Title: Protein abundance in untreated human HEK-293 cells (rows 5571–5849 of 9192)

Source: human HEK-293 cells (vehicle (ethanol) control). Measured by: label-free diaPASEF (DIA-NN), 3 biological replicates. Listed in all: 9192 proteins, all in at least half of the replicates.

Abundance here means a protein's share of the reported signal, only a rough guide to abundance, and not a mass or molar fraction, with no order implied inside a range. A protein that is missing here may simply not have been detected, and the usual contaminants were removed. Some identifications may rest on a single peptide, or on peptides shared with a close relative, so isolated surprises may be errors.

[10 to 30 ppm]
gene	protein_name
ADAM17	Disintegrin and metalloproteinase domain-containing protein 17
AFG1L	AFG1-like ATPase
AGPAT3	1-acyl-sn-glycerol-3-phosphate acyltransferase gamma
ALG12	Dol-P-Man:Man(7)GlcNAc(2)-PP-Dol alpha-1,6-mannosyltransferase
ALG14	UDP-N-acetylglucosamine transferase subunit ALG14
AMD1	S-adenosylmethionine decarboxylase proenzyme
AMZ2	Archaemetzincin-2
ANGEL2	Protein angel homolog 2
ANKRD20A8P	Ankyrin repeat domain-containing protein 20B
ANKRD30B	Ankyrin repeat domain-containing protein 30B
APBB1	Amyloid beta precursor protein binding family B member 1
APOBEC3B	DNA dC->dU-editing enzyme APOBEC-3B
APPL2	DCC-interacting protein 13-beta
ARB2A	Cotranscriptional regulator ARB2A
ARHGAP12	Rho GTPase-activating protein 12
ASB3	Ankyrin repeat and SOCS box protein 3
B3GALT6	Beta-1,3-galactosyltransferase 6
BBX	HMG box transcription factor BBX
BLOC1S4	Biogenesis of lysosome-related organelles complex 1 subunit 4
BRF1	Transcription factor IIIB 90 kDa subunit
BRSK2	Serine/threonine-protein kinase BRSK2
BUB1	Mitotic checkpoint serine/threonine-protein kinase BUB1
C1orf198	Uncharacterized protein C1orf198
C7orf25	UPF0415 protein C7orf25
CAMKK1	Calcium/calmodulin-dependent protein kinase kinase 1
CBR4	3-oxoacyl-[acyl-carrier-protein] reductase
CC2D1B	Coiled-coil and C2 domain-containing protein 1B
CCDC127	Coiled-coil domain-containing protein 127
CCDC17	Coiled-coil domain-containing protein 17
CD47	Leukocyte surface antigen CD47
CDCA7L	Cell division cycle-associated 7-like protein
CDK13	Cyclin-dependent kinase 13
CDKN2AIP	CDKN2A-interacting protein
CDR2	Cerebellar degeneration-related protein 2
CDT1	DNA replication factor Cdt1
CENPA	Histone H3-like centromeric protein A
CENPC	Centromere protein C
CENPE	Centromere-associated protein E
CEP350	Centrosome-associated protein 350
CEP78	Centrosomal protein of 78 kDa
CHCHD1	Small ribosomal subunit protein mS37
CHD7	Chromodomain-helicase-DNA-binding protein 7
CHKA	Choline kinase alpha
CIT	Citron Rho-interacting kinase
CLASRP	CLK4-associating serine/arginine rich protein
CLCN7	H(+)/Cl(-) exchange transporter 7
CLYBL	Citramalyl-CoA lyase, mitochondrial
COX16	Cytochrome c oxidase assembly protein COX16 homolog, mitochondrial
CPE	Carboxypeptidase E
CRCP	DNA-directed RNA polymerase III subunit RPC9
CRTC2	CREB-regulated transcription coactivator 2
CRYL1	Lambda-crystallin homolog
CTSZ	Cathepsin Z
CWF19L2	CWF19-like protein 2
DAB2	Disabled homolog 2
DCAF11	DDB1- and CUL4-associated factor 11
DCP1B	mRNA-decapping enzyme 1B
DGCR8	Microprocessor complex subunit DGCR8
DIPK1B	Divergent protein kinase domain 1B
DIRAS1	GTP-binding protein Di-Ras1
DIS3L	DIS3-like exonuclease 1
DLX5/DLX2	Homeobox protein DLX-5
DMAC2	Distal membrane-arm assembly complex protein 2
DOP1B	Protein DOP1B
DSN1	Kinetochore-associated protein DSN1 homolog
DTL	Denticleless protein homolog
DYM	Dymeclin
DYNC2I1	Cytoplasmic dynein 2 intermediate chain 1
DYRK1A	Dual specificity tyrosine-phosphorylation-regulated kinase 1A
EHBP1	EH domain-binding protein 1
EHHADH	Peroxisomal bifunctional enzyme
ELOA	Elongin-A
ELOVL7	Very long chain fatty acid elongase 7
ENGASE	Cytosolic endo-beta-N-acetylglucosaminidase
EOGT	EGF domain-specific O-linked N-acetylglucosamine transferase
EPM2AIP1	EPM2A-interacting protein 1
ERCC1	DNA excision repair protein ERCC-1
ERCC6L	DNA excision repair protein ERCC-6-like
FAM210A	Protein FAM210A
FAM241B	Protein FAM241B
FAM83D	Protein FAM83D
FAM8A1	Protein FAM8A1
FBN2	Fibrillin-2
FBXO21	F-box only protein 21
FIGNL1	Fidgetin-like protein 1
FLCN	Folliculin
FMNL3	Formin-like protein 3
FOXRED1	FAD-dependent oxidoreductase domain-containing protein 1
FPGT	Fucose-1-phosphate guanylyltransferase
FYTTD1	UAP56-interacting factor
GABPB1	GA-binding protein subunit beta-1
GATAD1	GATA zinc finger domain-containing protein 1
GFPT2	Glutamine--fructose-6-phosphate aminotransferase [isomerizing] 2
GMNN	Geminin
GNAZ	Guanine nucleotide-binding protein G(z) subunit alpha
GNG2	Guanine nucleotide-binding protein G(I)/G(S)/G(O) subunit gamma-2
GRB10	Growth factor receptor-bound protein 10
GSE1	Genetic suppressor element 1
GTF2H1	General transcription factor IIH subunit 1
GTF3C6	General transcription factor 3C polypeptide 6
GTPBP8	GTP-binding protein 8
HABP4	Intracellular hyaluronan-binding protein 4
HAUS3	HAUS augmin-like complex subunit 3
HIPK2	Homeodomain-interacting protein kinase 2
HMBOX1	Homeobox-containing protein 1
HMOX1	Heme oxygenase 1
HOXA10	Homeobox protein Hox-A10
HSD17B7	3-keto-steroid reductase/17-beta-hydroxysteroid dehydrogenase 7
IAH1	Isoamyl acetate-hydrolyzing esterase 1 homolog
IFT57	Intraflagellar transport protein 57 homolog
IFT70A	Intraflagellar transport protein 70A
INTS2	Integrator complex subunit 2
IQSEC1	IQ motif and SEC7 domain-containing protein 1
JMJD4	2-oxoglutarate and iron-dependent oxygenase JMJD4
KAT2A	Histone acetyltransferase KAT2A
KIAA0319L	Dyslexia-associated protein KIAA0319-like protein
KIF3B	Kinesin-like protein KIF3B
KLHL42	Kelch-like protein 42
KLHL7	Kelch-like protein 7
KNL1	Outer kinetochore KNL1 complex subunit KNL1
KPTN	KICSTOR complex protein kaptin
KSR1	Kinase suppressor of Ras 1
L3MBTL2	Lethal(3)malignant brain tumor-like protein 2
LEPROTL1	Leptin receptor overlapping transcript-like 1
LPAR1	Lysophosphatidic acid receptor 1
LRCH3	DISP complex protein LRCH3
LYRM4	LYR motif-containing protein 4
LZTR1	Leucine-zipper-like transcriptional regulator 1
MADD	MAP kinase-activating death domain protein
MAP9	Microtubule-associated protein 9
MGAT1	Alpha-1,3-mannosyl-glycoprotein 2-beta-N-acetylglucosaminyltransferase
MIS18A	Protein Mis18-alpha
MOXD1	DBH-like monooxygenase protein 1
MPV17L2	Mpv17-like protein 2
MSMO1	Methylsterol monooxygenase 1
MTCL2	Microtubule cross-linking factor 2
MXD3	Max dimerization protein 3
MYC	Myc proto-oncogene protein
NADK	NAD kinase
NADSYN1	Glutamine-dependent NAD(+) synthetase
NANP	N-acylneuraminate-9-phosphatase
NCOR2	Nuclear receptor corepressor 2
NEDD4L	E3 ubiquitin-protein ligase NEDD4-like
NEPRO	Nucleolus and neural progenitor protein
NEU1	Sialidase-1
NFYA	Nuclear transcription factor Y subunit alpha
NHSL1	NHS-like protein 1
NHSL3	NHS-like protein 3
NKTR	NK-tumor recognition protein
NSUN4	5-cytosine rRNA methyltransferase NSUN4
NUMBL	Numb-like protein
OGFOD3	2-oxoglutarate and iron-dependent oxygenase domain-containing protein 3
OPA3	Optic atrophy 3 protein
OSGEPL1	tRNA N6-adenosine threonylcarbamoyltransferase, mitochondrial
PAN2	PAN2-PAN3 deadenylation complex catalytic subunit PAN2
PCGF6	Polycomb group RING finger protein 6
PCYT2	Ethanolamine-phosphate cytidylyltransferase
PDCD7	Programmed cell death protein 7
PDP1	[Pyruvate dehydrogenase [acetyl-transferring]]-phosphatase 1, mitochondrial
PEX1	Peroxisomal ATPase PEX1
PEX6	Peroxisomal ATPase PEX6
PGAP4	GPI-N-acetylgalactosamine transferase PGAP4
PGM2L1	Glucose 1,6-bisphosphate synthase
PHACTR2	Phosphatase and actin regulator 2
PIAS1	E3 SUMO-protein ligase PIAS1
PIGBOS1	Protein PIGBOS1
PINX1	PIN2/TERF1-interacting telomerase inhibitor 1
PMAIP1	Phorbol-12-myristate-13-acetate-induced protein 1
PNISR	Arginine/serine-rich protein PNISR
PNMA8A	Paraneoplastic antigen-like protein 8A
PNPLA4	Patatin-like phospholipase domain-containing protein 4
PPCDC	Phosphopantothenoylcysteine decarboxylase
PPM1L	Protein phosphatase 1L
PPP1R18	Phostensin
PRMT9	Protein arginine N-methyltransferase 9
PROSER2	Proline and serine-rich protein 2
PRRX1	Paired mesoderm homeobox protein 1
PSD	PH and SEC7 domain-containing protein 1
PTPRA	Receptor-type tyrosine-protein phosphatase alpha
PTPRG	Receptor-type tyrosine-protein phosphatase gamma
PTPRS	Receptor-type tyrosine-protein phosphatase S
PWWP2A	PWWP domain-containing protein 2A
RAB24	Ras-related protein Rab-24
RAB2B	Ras-related protein Rab-2B
RAB3B	Ras-related protein Rab-3B
RABEP2	Rab GTPase-binding effector protein 2
RABL2B	Rab-like protein 2B
RAP2C	Ras-related protein Rap-2c
RBFA	Putative ribosome-binding factor A, mitochondrial
RBL1	Retinoblastoma-like protein 1
RBM47	RNA-binding protein 47
RBM4B	RNA-binding protein 4B
RBSN	Rabenosyn-5
RCAN1	Calcipressin-1
RCE1	CAAX prenyl protease 2
REEP6	Receptor expression-enhancing protein 6
RFX5	DNA-binding protein RFX5
RIOX1	Ribosomal oxygenase 1
RPAP2	Putative RNA polymerase II subunit B1 CTD phosphatase RPAP2
RRAGD	Ras-related GTP-binding protein D
RRN3	RNA polymerase I-specific transcription initiation factor RRN3
RUSF1	RUS family member 1
SASS6	Spindle assembly abnormal protein 6 homolog
SEC22A	Vesicle-trafficking protein SEC22a
SEC61A2	Protein transport protein Sec61 subunit alpha isoform 2
SETX	Probable helicase senataxin
SFT2D2	Vesicle transport protein SFT2B
SGK3	Serine/threonine-protein kinase Sgk3
SHARPIN	Sharpin
SIKE1	Suppressor of IKBKE 1
SIN3B	Paired amphipathic helix protein Sin3b
SIPA1	Signal-induced proliferation-associated protein 1
SLC17A5	Sialin
SLC25A46	Mitochondrial outer membrane protein SLC25A46
SMAD1	Mothers against decapentaplegic homolog 1
SNX19	Sorting nexin-19
SNX8	Sorting nexin-8
SORBS1	Sorbin and SH3 domain-containing protein 1
SOS2	Son of sevenless homolog 2
SP2	Transcription factor Sp2
SPATA13	Spermatogenesis-associated protein 13
SSX2IP	Afadin- and alpha-actinin-binding protein
STAM2	Signal transducing adapter molecule 2
STIL	SCL-interrupting locus protein
STK10	Serine/threonine-protein kinase 10
STK11IP	Serine/threonine-protein kinase 11-interacting protein
SYNJ2	Synaptojanin-2
SYNRG	Synergin gamma
TADA2B	Transcriptional adapter 2-beta
TAF1A	TATA box-binding protein-associated factor RNA polymerase I subunit A
TAF6	Transcription initiation factor TFIID subunit 6
TAPT1	Transmembrane anterior posterior transformation protein 1 homolog
TBC1D10A	TBC1 domain family member 10A
TBC1D22A	TBC1 domain family member 22A
TBCEL	Tubulin-specific chaperone cofactor E-like protein
TGOLN2	Trans-Golgi network integral membrane protein 2
TIMM21	Mitochondrial import inner membrane translocase subunit Tim21
TMEM123	Porimin
TMEM184C	Transmembrane protein 184C
TMEM35B	Transmembrane protein 35B
TMF1	TATA element modulatory factor
TNRC6B	Trinucleotide repeat-containing gene 6B protein
TOMM6	Mitochondrial import receptor subunit TOM6 homolog
TRAF6	TNF receptor-associated factor 6
TRIM2	Tripartite motif-containing protein 2
TRIM47	E3 ubiquitin-protein ligase TRIM47
TRIM5	Tripartite motif-containing protein 5
TRIM56	E3 ubiquitin-protein ligase TRIM56
TRMU	Mitochondrial tRNA-specific 2-thiouridylase 1
TROAP	Tastin
TSEN2	tRNA-splicing endonuclease subunit Sen2
TTC39A	Tetratricopeptide repeat protein 39A
UBP1	Upstream-binding protein 1
UGCG	Ceramide glucosyltransferase
UGGT2	UDP-glucose:glycoprotein glucosyltransferase 2
ULK3	Serine/threonine-protein kinase ULK3
UNC13B	Protein unc-13 homolog B
USF1	Upstream stimulatory factor 1
USP25	Ubiquitin carboxyl-terminal hydrolase 25
VAMP8	Vesicle-associated membrane protein 8
VANGL1	Vang-like protein 1
VRK2	Serine/threonine-protein kinase VRK2
WASH3P/WASH2P	Putative WAS protein family homolog 3
WASHC3	WASH complex subunit 3
WDR24	GATOR2 complex protein WDR24
WDR35	WD repeat-containing protein 35
WDR37	WD repeat-containing protein 37
WDSUB1	WD repeat, SAM and U-box domain-containing protein 1
YEATS2	YEATS domain-containing protein 2
ZDHHC17	Palmitoyltransferase ZDHHC17
ZMYM1	Zinc finger MYM-type protein 1
ZNF292	Zinc finger protein 292
ZNF451	E3 SUMO-protein ligase ZNF451
ZNF579	Zinc finger protein 579
ZNF687	Zinc finger protein 687
ZNF691	Zinc finger protein 691
ZNF740	Zinc finger protein 740
ZNF771	Zinc finger protein 771
ZRSR2	U2 small nuclear ribonucleoprotein auxiliary factor 35 kDa subunit-related protein 2